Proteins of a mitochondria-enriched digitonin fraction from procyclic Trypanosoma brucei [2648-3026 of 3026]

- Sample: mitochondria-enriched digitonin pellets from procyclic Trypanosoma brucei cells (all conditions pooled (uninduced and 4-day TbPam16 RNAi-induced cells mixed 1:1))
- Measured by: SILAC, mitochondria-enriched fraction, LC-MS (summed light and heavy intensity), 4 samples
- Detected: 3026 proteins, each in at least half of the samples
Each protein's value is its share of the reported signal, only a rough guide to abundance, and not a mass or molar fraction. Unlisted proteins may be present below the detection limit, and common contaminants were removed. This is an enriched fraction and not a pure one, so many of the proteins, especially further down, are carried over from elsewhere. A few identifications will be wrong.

id	description	share (ppm)
Tb927.2.3910	beta-ketoacyl synthase family protein, putative	6.8
Tb927.11.5890	hypothetical protein, conserved	6.8
Tb927.8.3010	hypothetical protein, conserved	6.8
Tb927.8.5850	hypothetical protein, conserved	6.8
Tb927.3.4910	signal peptide peptidase, putative,aspartic peptidase, clan AD, family A22B, putative	6.8
Tb927.9.9740	AMP deaminase, putative	6.8
TB927.1.3200	SGT1-like protein, putative	6.8
Tb927.6.1960	glycosyltransferase family 28 protein, putative	6.7
Tb927.11.6350	AAA ATPase, putative	6.7
Tb927.8.8240	amino acid transporter, putative	6.7
Tb927.11.8010	DNA repair protein, putative	6.7
Tb11.v5.0553	ubiquitin hydrolase, putative	6.7
Tb927.4.5120	hypothetical protein, conserved	6.7
Tb927.9.12850	hypothetical protein, conserved	6.7
Tb927.11.8250	hypothetical protein, conserved	6.7
Tb927.10.6980	caltractin, putative	6.7
Tb927.10.6120	hypothetical protein, conserved	6.6
Tb927.11.15870	hypothetical protein, conserved	6.6
Tb927.11.12840	hypothetical protein, conserved	6.6
Tb927.5.3300	hypothetical protein, conserved	6.6
Tb927.10.11800	33 kDa inner dynein arm light chain, axonemal, putative,dynein light chain, putative	6.6
Tb927.2.4410	hypothetical protein, conserved	6.5
Tb927.10.8110	hypothetical protein, conserved	6.5
TB927.1.2600	pumilio/PUF RNA binding protein 9 (PUF9)	6.5
TB927.1.530	Uncharacterized protein	6.5
Tb927.10.13710	hypothetical protein, conserved	6.5
Tb927.11.11050	hypothetical protein, conserved	6.5
Tb927.8.6420	beta-ketoacyl-ACP reductase 2 (KAR2)	6.5
Tb927.7.3340	hypothetical protein, conserved	6.5
Tb927.11.6820	hypothetical protein, conserved	6.4
Tb927.8.6900	hypothetical protein, conserved	6.4
Tb927.3.5150	exonuclease, putative	6.4
Tb927.10.2010	hexokinase (HK1)	6.4
Tb927.4.2500	protein kinase, putative,eukaryotic translation initiation factor 2-alpha kinase precursor, putative	6.3
Tb927.5.1100	peroxisome targeting signal 1 receptor (TbPEX5)	6.3
Tb927.9.9780	peptidyl-prolyl cis-trans isomerase (cyclophilin- 40), putative,cyclophilin-40, putative	6.3
Tb927.5.4310	GTP-binding protein, putative	6.3
Tb927.4.3920	hypothetical protein, conserved	6.3
Tb927.7.850	hypothetical protein, conserved	6.3
TB927.1.5030	leucine-rich repeat protein (LRRP), putative	6.2
Tb927.2.5030	transcription initiation protein, putative	6.2
Tb11.v5.0811	structural maintenance of chromosome 2, putative	6.2
Tb927.5.1340	hypothetical protein, conserved	6.2
TB927.1.1960	chaperone protein DNAj, putative	6.2
Tb927.3.880	hypothetical protein, conserved	6.2
Tb927.8.8050	Nucleoporin (TbNup75)	6.1
Tb927.9.1530	hypothetical protein, conserved	6.1
Tb927.7.2070	heat shock protein DNAJ, putative	6.1
Tb927.9.3400	endo-beta-N-acetylglucosaminidase, putative	6.1
Tb927.3.2090	aminopeptidase P1, putative,metallo-peptidase, Clan MG, Family M24	6.1
Tb927.10.14380	hypothetical protein, conserved	6.1
Tb927.11.2260	eukaryotic translation initiation factor 4e, putative (eIF4E)	6
Tb927.9.1560	hypothetical protein, conserved	6
Tb927.8.6020	hypothetical protein, conserved	6
Tb927.11.7180	hypothetical protein, conserved	6
Tb927.6.3540	zinc-finger protein, conserved	5.9
Tb06.3A7.270	hypothetical protein, conserved	5.9
Tb927.5.4360	hypothetical protein, conserved	5.9
Tb05.5K5.120	adenylate cyclase	5.9
Tb927.7.4740	hypothetical protein, conserved	5.9
Tb927.11.3340	RNA-binding protein, putative (RBP34)	5.9
Tb927.10.10620	hypothetical protein, conserved	5.8
Tb927.10.10320	dynein light chain, putative,dynein Tctex1 family, putative	5.8
Tb927.4.1700	protein kinase, putative	5.8
Tb927.9.13610	helicase, putative	5.8
Tb927.11.9350	phosphonopyruvate decarboxylase-like protein, putative	5.8
Tb927.4.1810	hypothetical protein, conserved	5.8
Tb927.11.16530	hypothetical protein, conserved	5.7
Tb927.6.890	hypothetical protein, conserved	5.7
Tb927.11.15930	hypothetical protein, conserved	5.7
Tb927.8.3330	mitochondrial carrier protein (MCP18)	5.7
Tb927.6.1920	hypothetical protein, conserved	5.7
Tb927.3.840	hypothetical protein, conserved	5.7
Tb927.9.10450	hypothetical protein, conserved	5.7
Tb927.4.3320	uracil phosphoribosyltransferase, putative	5.7
Tb927.8.2970	hypothetical protein, conserved	5.6
Tb10.v4.0039	Uncharacterized protein	5.6
Tb927.3.820	hypothetical protein, conserved	5.6
Tb927.10.7740	protein transport protein SEC23 (SEC23.2)	5.6
Tb927.9.5220	hypothetical protein, conserved	5.6
Tb927.7.6220	protein kinase, putative	5.6
Tb927.6.1170	hypothetical protein, conserved	5.6
Tb927.11.7590	hypothetical protein, conserved	5.5
Tb927.8.3020	hypothetical protein, conserved	5.5
Tb927.7.6670	hypothetical protein, conserved	5.5
Tb927.7.7530	receptor-type adenylate cyclase GRESAG 4, putative	5.5
Tb927.7.1870	hypothetical protein, conserved	5.4
Tb927.8.880	hypothetical protein	5.4
Tb927.11.10230	RNA polymerase-associated protein CDC73, putative	5.4
TB927.1.3800	Uncharacterized protein	5.4
Tb927.2.5140	hypothetical protein, conserved	5.4
Tb927.8.2490	hypothetical protein, conserved	5.4
TB927.1.2320	Thioredoxin-like fold domain-containing protein	5.4
Tb927.10.13230	hypothetical protein, conserved	5.3
Tb927.10.1950	leucine-rich repeat protein (LRRP), putative	5.3
Tb927.11.1630	hypothetical protein, conserved	5.2
Tb927.4.2340	hypothetical protein, conserved	5.2
Tb927.11.7790	hypothetical protein, conserved	5.2
Tb927.11.13400	hypothetical protein, conserved	5.2
Tb927.1.1130	glycerol-3-phosphate dehydrogenase (FAD-dependent), putative	5.2
Tb927.4.2020	mu-adaptin 3, putative,adaptor complex AP-3 medium subunit, putative	5.1
Tb927.8.5180	U6 snRNA-associated sm-like protein Lsm2 (LSm2)	5.1
Tb927.8.2820	hypothetical protein, conserved	5.1
Tb927.3.1890	cytochrome c oxidase assembly protein, putative	5.1
Tb927.9.1710	hypothetical protein, conserved	5.1
Tb927.3.5190	hypothetical protein, conserved	5
Tb927.7.7450	GTP-binding protein, putative	5
Tb927.8.1030	chaperone protein DNAj, putative	5
Tb927.2.4780	hypothetical protein, conserved	5
Tb927.9.15380	NADH-ubiquinone oxidoreductase complex I subunit, putative	5
Tb927.10.5440	RNA editing endoribonuclease (KREN2)	4.9
Tb927.9.10350	hypothetical protein, conserved	4.9
Tb927.7.3090	hypothetical protein, conserved	4.9
Tb927.11.13920	kinesin-II 85 Kd subunit, putative	4.9
Tb927.4.1160	hypothetical protein, conserved	4.9
Tb927.7.3540	hypothetical protein, conserved	4.9
Tb927.9.4250	hypothetical protein, conserved	4.9
Tb927.1.780	Leucine-rich repeat-containing protein	4.8
Tb927.6.4330	hypothetical protein, conserved	4.8
Tb927.10.2860	hypothetical protein, conserved	4.8
Tb927.5.2770	hypothetical protein, conserved	4.8
Tb927.2.5120	vesicle-associated membrane protein, putative,synaptobrevin, putative	4.8
Tb927.3.2410	peroxisome assembly protein, putative	4.8
Tb927.10.8820	hypothetical protein, conserved	4.8
Tb927.10.11350	hypothetical protein, conserved	4.7
Tb927.9.15050	trypanin-related protein, putative	4.7
Tb927.11.9290	hypothetical protein, conserved	4.6
Tb927.10.7550	hypothetical protein, conserved	4.6
Tb927.7.1110	asparagine synthetase a, putative	4.6
Tb927.3.4710	hypothetical protein, conserved	4.6
Tb927.9.12880	protein kinase, putative	4.6
TB927.1.3260	Uncharacterized protein	4.6
Tb927.10.9330	hypothetical protein, conserved	4.6
Tb927.4.4300	hypothetical protein, conserved	4.6
Tb927.10.1160	hypothetical protein, conserved	4.6
Tb927.9.12300	replication factor C, subunit 3, putative	4.6
Tb927.10.12360	hypothetical protein, conserved	4.5
Tb927.6.4640	hypothetical protein, conserved	4.5
Tb927.3.4400	hypothetical protein, conserved	4.5
Tb927.1.3450	Uncharacterized protein	4.5
Tb927.7.3530	hypothetical protein, conserved	4.5
Tb927.3.1450	hypothetical protein, conserved	4.5
Tb927.11.7218	mitochondrial edited mRNA stability factor 1 subunit	4.5
Tb927.10.1870	hypothetical protein, conserved	4.4
Tb927.11.9230	hypothetical protein, conserved	4.4
Tb927.7.4450	hypothetical protein, conserved	4.4
Tb927.7.5210	hypothetical protein, conserved	4.4
Tb927.10.14220	hypothetical protein, conserved	4.4
Tb927.11.11920	molybdenum cofactor biosynthesis protein, putative	4.3
Tb927.11.1660	vesicular transport protein (CDC48 homologue), putative	4.3
Tb927.10.4680	NUDIX hydrolase, conserved,predicted MutT/NUDIX family protein	4.3
Tb927.11.7050	hypothetical protein, conserved	4.3
Tb927.9.12110	6-phosphogluconate dehydrogenase, decarboxylating (gnD)	4.3
Tb927.9.4290	hypothetical protein, conserved	4.2
Tb927.10.10170	predicted WD40 repeat protein	4.2
Tb927.6.670	ribosomal RNA processing protein 45,exosome complex exonuclease (RRP45)	4.2
Tb927.11.13620	hypothetical protein, conserved	4.2
Tb927.4.1950	NADPH--cytochrome p450 reductase, putative (CPR)	4.2
Tb927.3.2100	hypothetical protein, conserved	4.1
Tb927.6.2480	chaperone protein DNAj, putative	4.1
Tb927.11.2070	hypothetical protein, conserved	4.1
Tb927.11.6610	hypothetical protein, conserved	4.1
Tb927.4.1420	hypothetical protein, conserved	4
Tb927.7.5470	hypothetical protein, conserved	3.9
Tb927.5.2060	cell division control protein, putative	3.9
Tb927.11.11250	cytosolic malate dehydrogenase (cMDH)	3.9
Tb11.v5.0365	hypothetical protein, conserved	3.9
Tb927.10.11770	hypothetical protein, conserved	3.9
Tb927.5.3730	hypothetical protein, conserved	3.8
Tb927.9.5190	proliferative cell nuclear antigen (PCNA), putative	3.8
Tb927.10.3160	hypothetical protein, conserved	3.8
Tb927.6.3160	splicing factor 3a, putative	3.8
Tb927.9.5260	hypothetical protein, conserved	3.8
Tb927.7.500	hypothetical protein, conserved	3.7
Tb927.9.14430	casein kinase II, putative	3.7
Tb927.6.680	hypothetical protein, conserved	3.7
Tb927.4.1190	hypothetical protein, conserved	3.7
Tb927.11.4550	hypothetical protein, conserved	3.7
Tb927.6.4740	importin-alpha re-exporter protein, putative,cellular apoptosis susceptibility protein, putative	3.7
Tb927.9.1960	nitrilase, putative	3.7
Tb927.8.6910	cyclophilin, putative	3.7
Tb927.8.2530	hypothetical protein, conserved	3.7
Tb927.11.13970	Pab1p-dependent poly(A) ribonuclease subunit, putative	3.6
Tb927.5.1150	RNA helicase Prp43	3.6
Tb927.11.4570	small GTPase, putative,small GTP-binding protein Rab5b, putative (RAB5B)	3.6
Tb927.8.1850	mitochondrial calcium uptake 1	3.6
Tb927.11.13840	hypothetical protein, conserved	3.6
Tb927.9.2760	hypothetical protein, conserved	3.6
Tb927.3.3650	hypothetical protein, conserved	3.5
Tb927.10.8420	target of rapamycin (TOR) kinase 1 (TOR1)	3.5
Tb927.10.4940	Nuclear Dbf2-related kinase (PK50)	3.5
Tb927.11.9790	calmodulin, putative	3.5
Tb927.2.2090	hypothetical protein	3.5
Tb927.7.4140	hypothetical protein, conserved	3.5
Tb927.10.8240	hypothetical protein, conserved	3.5
Tb927.3.4140	hypothetical protein, conserved	3.4
Tb927.3.690	protein kinase, putative	3.4
Tb927.10.14360	U2 small nuclear ribonucleoprotein 40K (U2_40K)	3.4
Tb927.8.3660	protein transport protein SEC23 (SEC23.1)	3.4
Tb927.9.9700	hypothetical protein, conserved	3.4
Tb927.3.5540	dynein intermediate chain WDRD34, putative	3.3
Tb927.10.11370	hypothetical protein, conserved	3.3
Tb927.4.4370	hypothetical protein, conserved	3.3
Tb927.5.4090	hypothetical protein, conserved	3.2
Tb927.11.15810	NADH dehydrogenase subunit NI2M, putative	3.2
Tb927.6.3520	hypothetical protein, conserved	3.2
Tb927.2.5150	TPR-repeat protein, putative	3.2
Tb927.10.9240	hypothetical protein, conserved	3.2
Tb927.10.670	hypothetical protein, conserved	3.2
Tb11.v5.0154	hypothetical protein, conserved	3.1
Tb927.8.2620	hypothetical protein, conserved	3.1
Tb927.10.5530	hypothetical protein, conserved	3.1
Tb927.7.1670	hypothetical protein, conserved	3
Tb927.4.930	50S ribosomal protein L14, putative	3
Tb927.6.4800	hypothetical protein, conserved	3
Tb927.8.7080	hypothetical protein, conserved	3
Tb927.3.4210	hypothetical protein, conserved	3
Tb927.1.2850	pteridine transporter, putative	2.9
Tb927.2.3460	D-alanyl-glycyl endopeptidase-like protein,cysteine peptidase, Clan CA, family C51, putative	2.9
Tb927.10.13980	hypothetical protein, conserved	2.9
Tb927.9.13470	hypothetical protein, conserved	2.9
Tb927.9.10490	hypothetical protein, conserved	2.9
Tb927.10.1960	hypothetical protein, conserved	2.8
Tb927.5.2420	hypothetical protein, conserved	2.8
Tb927.9.13780	hypothetical protein, conserved	2.8
Tb927.10.310	pumillio/PUF RNA binding protein 3 (PUF3)	2.8
Tb927.6.1950	hypothetical protein, conserved	2.8
Tb927.3.1560	hypothetical protein, conserved	2.8
TB927.1.670	Uncharacterized protein	2.8
TB927.1.4280	PDZ domain-containing protein	2.7
Tb927.5.830	hypothetical protein, conserved	2.7
Tb927.7.3140	hypothetical protein, conserved	2.6
Tb927.11.4950	hypothetical protein, conserved	2.6
Tb927.8.5940	hypothetical protein, conserved	2.6
Tb927.4.2140		2.6
Tb927.8.7510	p-nitrophenylphosphatase, putative	2.6
Tb927.3.4840	ubiquitin hydrolase, putative,cysteine peptidase, Clan CA, family C19, putative	2.6
Tb927.9.11040	mitochondrial carrier protein (MCP3)	2.5
Tb11.01.2730	C2 domain-containing protein	2.5
Tb927.3.3440	hypothetical protein, conserved	2.5
Tb927.3.2630	hypothetical protein, conserved	2.5
Tb927.9.2620	hypothetical protein, conserved	2.5
Tb927.9.4000	unspecified product	2.5
Tb927.8.4080	hypothetical protein, conserved	2.4
Tb927.3.1800	hypothetical protein, conserved	2.4
Tb927.9.10550	hypothetical protein, conserved	2.4
Tb927.7.1780	Adenine phosphoribosyltransferase, putative	2.4
Tb927.4.2400	hypothetical protein, conserved	2.4
Tb927.3.5580	tryptophanyl-tRNA synthetase	2.3
Tb927.11.7360	palmitoyl acyltransferase 9, putative	2.3
Tb927.6.2470	hypothetical protein, conserved	2.3
Tb927.9.5520	ubiquitin carboxyl-terminal hydrolase, putative,cysteine peptidase, Clan CA, family C19, putative	2.3
Tb927.7.6960	ubiquitin-conjugating enzyme, putative,non-canonical ubiquiting-conjugating enzyme 1, putative	2.3
Tb927.10.7580	hypothetical protein, conserved	2.3
Tb927.9.6090	PTP1-interacting protein, 39 kDa	2.3
Tb927.10.6150	neurobeachin/beige protein, putative	2.3
Tb927.10.12130	hypothetical protein, conserved	2.3
Tb927.10.2520	hypothetical protein, conserved	2.3
Tb927.11.3480	hypothetical protein, conserved	2.3
Tb927.11.7920	hypothetical protein, conserved	2.2
Tb927.11.13310	hypothetical protein, conserved	2.2
Tb927.11.14460	ADP-ribosylation factor GTPase activating protein 1, putative	2.2
Tb927.11.12370	hypothetical protein, conserved	2.2
Tb927.11.15750	AMP deaminase, putative	2.2
Tb927.2.3880	heterogeneous nuclear ribonucleoprotein H/F, putative (HNRNPH)	2.2
Tb927.4.4060	hypothetical protein, conserved	2.2
Tb927.4.640	hypothetical protein, conserved	2.2
Tb927.7.5710	hypothetical protein, conserved	2.2
Tb927.10.3340	protein kinase, putative	2.1
Tb927.10.9840	chaperone protein DNAj, putative	2.1
Tb927.9.3390	hypothetical protein, conserved	2.1
Tb927.11.16410	enolase, putative	2.1
Tb927.10.3540	hypothetical protein, conserved	2.1
Tb927.11.12590	hypothetical protein, conserved	2.1
Tb927.10.3100	glycerol-3-phosphate acyltransferase, putative	2.1
Tb927.10.2670	hypothetical protein, conserved	2.1
Tb927.11.4360	hypothetical protein, conserved	2.1
Tb927.4.2760	hypothetical protein, conserved	2.1
Tb927.7.7130	hypothetical protein, conserved	2.1
Tb11.v5.0892	hypothetical protein, conserved	2.1
Tb927.5.3240	hypothetical protein, conserved	2
Tb927.2.5890	hypothetical protein, conserved	2
Tb927.4.2990	hypothetical protein, conserved	2
Tb927.4.670	hypothetical protein, conserved	2
Tb927.11.4380	ATP-dependent RNA helicase, putative,DEAD/DEAH box RNA helicase, putative	1.9
Tb927.7.5460	exosome-associated protein 3 (EAP3)	1.9
Tb927.5.2680	hypothetical protein, conserved	1.9
Tb927.4.4820	amino acid transporter 10, putative (AATP10)	1.9
Tb927.8.5580	hypothetical protein, conserved	1.9
Tb927.11.10950	hypothetical protein, conserved	1.9
Tb927.9.7060	hypothetical protein, conserved	1.9
Tb927.11.2600	hypothetical protein, conserved	1.8
Tb927.3.760	hypothetical protein, conserved	1.8
Tb927.7.5260	hypothetical protein, conserved	1.8
Tb927.5.2990	hypothetical protein, conserved	1.8
Tb927.4.2720	ATP dependent DEAD-box helicase (RH)	1.8
Tb927.6.2440	hypothetical protein, conserved	1.8
Tb927.10.9800	60S ribosomal protein L22	1.7
Tb927.9.9010	hypothetical protein, conserved	1.7
Tb927.11.9680	hypothetical protein, conserved	1.7
Tb927.10.4260	hypothetical protein, conserved	1.7
Tb927.10.11600	hypothetical protein, conserved	1.7
Tb927.10.1540	zinc finger protein family member, putative (ZC3H30)	1.6
Tb927.9.13970	hypothetical protein, conserved	1.6
Tb927.1.1470	Uncharacterized protein	1.5
Tb927.11.5530	hypothetical protein, conserved	1.5
Tb927.11.16700	hypothetical protein, conserved	1.5
Tb927.7.6920	hypothetical protein, conserved	1.5
Tb927.10.6990	hypothetical protein, conserved	1.5
TB927.1.4680	Uncharacterized protein	1.4
Tb927.11.11260	hypothetical protein, conserved	1.4
Tb927.11.16670	hypothetical protein, conserved	1.4
TB927.1.4250	Uncharacterized protein	1.4
Tb927.11.16050	hypothetical protein, conserved	1.3
Tb927.10.6290	ATP-dependent DEAD/H RNA helicase, putative	1.3
Tb927.11.15650	poly(A) polymerase, putative	1.3
Tb927.11.6920	hypothetical protein, conserved	1.3
Tb927.9.6270	hypothetical protein, conserved	1.3
Tb927.9.3540	hypothetical protein, conserved	1.2
Tb927.3.5070	hypothetical protein, conserved	1.2
Tb927.8.3590	hypothetical protein, conserved	1.2
Tb927.7.4930	ribonuclease H1	1.2
Tb927.10.4900	TPR-repeat-containing chaperone protein DNAJ, putative,TPR repeat protein	1.2
Tb927.9.9140	hypothetical protein, conserved	1.2
Tb927.4.4550	hypothetical protein, conserved	1.2
Tb927.11.13830	hypothetical protein, conserved	1.1
Tb927.9.15490	ADP-ribosylation factor GTPase activating protein, putative	1.1
Tb927.7.2160	hypothetical protein, conserved	1.1
Tb927.3.4620	hypothetical protein, conserved	1.1
Tb927.8.6650	RNA-binding protein, putative (DRBD12)	1.1
Tb927.11.2520	UDP-N-acetylglucosamine pyrophosphorylase, putative	1.1
Tb927.11.5040	leucine-rich repeat protein (LRRP), putative	1.1
Tb927.9.12170	leucine-rich repeat protein (LRRP), putative	1.1
Tb927.6.1980	hypothetical protein, conserved	1.1
Tb927.11.2110	hypothetical protein, conserved	1.1
Tb927.7.5630	hypothetical protein, conserved	1.1
Tb11.v5.0477	hypothetical protein, conserved	1.1
Tb927.10.15640	hypothetical protein, conserved	1
Tb927.11.6400	kinesin, putative	1
Tb927.4.2630	ATP-dependent DEAD/H RNA helicase, putative	1
Tb927.11.5150	hypothetical protein, conserved	0.99
Tb927.7.2140	hypothetical protein,zinc finger protein family member, putative (ZC3H18)	0.99
Tb927.8.2860	hypothetical protein, conserved	0.99
Tb927.11.5640	hypothetical protein, conserved	0.98
Tb11.v5.1020	retrotransposon hot spot (RHS) protein, putative	0.98
Tb927.4.2820	hypothetical protein, conserved	0.93
Tb927.5.3850	hypothetical protein, conserved	0.92
Tb927.6.580	hypothetical protein, conserved	0.91
Tb927.10.550	hypothetical protein, conserved	0.89
Tb927.3.2070	hypothetical protein, conserved	0.88
Tb927.3.4580	hypothetical protein, conserved	0.83
Tb927.5.570	hypothetical protein, conserved	0.8
Tb927.6.2690	ubiquitin carboxyl-terminal hydrolase, putative,cysteine peptidase, Clan CA, family C19, putative	0.75
Tb927.10.5500	hypothetical protein, conserved	0.73
Tb927.2.4870	kinetoplastid-specific dual specificity phosphatase, putative	0.73
TB927.1.3910	Cdc23 domain-containing protein	0.72
Tb927.7.2080	methyltransferase, putative,mRNA cap methyltransferase-like protein	0.71
Tb927.11.8940	protein lipid droplet kinase (LDK) (LDK)	0.7
Tb927.11.12050	hypothetical protein, conserved	0.66
Tb927.10.9850	amino acid transporter, putative	0.63
TB927.1.4400	Uncharacterized protein	0.61
Tb927.11.9870	hypothetical protein, conserved	0.6
Tb927.11.14330	hypothetical protein, conserved	0.56
Tb927.11.10120	hypothetical protein, conserved	0.55
Tb927.10.4050	serine palmitoyltransferase, putative	0.55
Tb927.11.13770	hypothetical protein, conserved	0.55
Tb927.10.11720	hypothetical protein, conserved	0.44
Tb927.4.3010	hypothetical protein, conserved	0.43
Tb927.11.2210	diacylglycerol acyltransferase, putative	0.43
Tb927.8.4370	hypothetical protein, conserved	0.42
Tb927.9.2130	hypothetical protein, conserved	0.41
Tb927.3.3850	hypothetical protein, conserved	0.39
Tb927.7.3160	Cytoplasmic dynein 1 heavy chain (DYNC1H1), putative	0.34
TB927.1.3250	DUF4456 domain-containing protein	0.33
TB927.1.4010	primase 2	0.31
Tb927.6.2710	hypothetical protein, conserved	0.29
Tb927.3.2750	hypothetical protein, conserved	0.25
Tb927.10.9960	hypothetical protein, conserved	0.23
Tb927.9.6710	flavoprotein monooxygenase, putative	0.077